Cathepsin B (CTSB), Ovis aries

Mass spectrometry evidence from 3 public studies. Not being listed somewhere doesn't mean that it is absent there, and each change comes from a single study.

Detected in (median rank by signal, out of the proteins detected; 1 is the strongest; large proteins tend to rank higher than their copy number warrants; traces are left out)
- lymphatic muscle cells [#91 of 770 (1 study)]
- liver [#410 of 3400 (1 study)]

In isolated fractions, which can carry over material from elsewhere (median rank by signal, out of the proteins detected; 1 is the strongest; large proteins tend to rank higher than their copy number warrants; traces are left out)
- amniotic epithelial cells, microvesicle-depleted culture medium [#170 of 2100 (1 study)]
- amniotic epithelial cells, culture medium [#260 of 2400 (1 study)]